# NDUFS2 NADH dehydrogenase [ubiquinone] iron-sulfur protein 2, mitochondrial in Macaca mulatta

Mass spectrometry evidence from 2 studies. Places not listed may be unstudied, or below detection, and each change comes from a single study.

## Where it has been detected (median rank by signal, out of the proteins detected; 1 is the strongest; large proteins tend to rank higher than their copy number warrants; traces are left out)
- heart  rank 180 of 3300 (1 study)
- hippocampus  rank 380 of 5800 (1 study)
- supramarginal gyrus  rank 420 of 6200 (1 study)
- frontal pole  rank 480 of 6000 (1 study)
- superior temporal gyrus  rank 480 of 6000 (1 study)
- kidney  rank 480 of 5900 (1 study)
- hypothalamus  rank 520 of 6100 (1 study)
- skeletal muscle  rank 300 of 2000 (1 study)
- duodenum  rank 580 of 5900 (1 study)
- pituitary gland  rank 780 of 7200 (1 study)
- adrenal gland  rank 830 of 7100 (1 study)
- thymus  rank 860 of 6800 (1 study)
- cecum  rank 860 of 6500 (1 study)
- primary visual cortex  rank 460 of 1200 (1 study)
- liver  rank 940 of 4900 (1 study)
- dorsolateral prefrontal cortex  rank 470 of 1100 (1 study)
- entorhinal cortex  rank 520 of 1300 (1 study)
- thyroid gland  rank 1200 of 5000 (1 study)
- carotid artery  rank 1300 of 4500 (1 study)
- femoral artery  rank 1600 of 3500 (1 study)
- lung  rank 2200 of 6200 (1 study)
- uterus  rank 2000 of 4800 (1 study)